Gallus gallus Crooked neck pre-mRNA splicing factor 1 (CRNKL1)

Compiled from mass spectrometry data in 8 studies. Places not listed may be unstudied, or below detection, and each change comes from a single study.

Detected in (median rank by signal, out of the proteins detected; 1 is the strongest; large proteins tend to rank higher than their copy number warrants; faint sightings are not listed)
• liver; no. 190 of 5300 (1 study)
• midbrain; no. 1500 of 5800 (1 study)
• chondrogenic micromass culture; no. 1700 of 5900 (1 study)
• DT40 cells; no. 2000 of 5100 (2 studies, 1700 to 2400)
• bursa of Fabricius (Gallus gallus with Reticuloendotheliosis virus); no. 3600 of 5600 (1 study)
• brain; no. 4000 of 6300 (1 study)

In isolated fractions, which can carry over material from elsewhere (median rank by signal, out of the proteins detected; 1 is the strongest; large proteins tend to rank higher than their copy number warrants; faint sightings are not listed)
• DT40 cells, chromatin; no. 790 of 4200 (1 study)

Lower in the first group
• chondrogenic micromass cultures from chicken embryonic limb bud chondroprogenitor cells; day 15 vs day 1 of chondrogenic culture: 1.8-fold (n=3)

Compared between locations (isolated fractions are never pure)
• Gallus gallus embryo cells; migrasomes (collagen) vs cell body: 1.6-fold lower (n=3)
• Gallus gallus embryo cells; migrasomes (trypsin) vs cell body: 1.7-fold lower (n=2)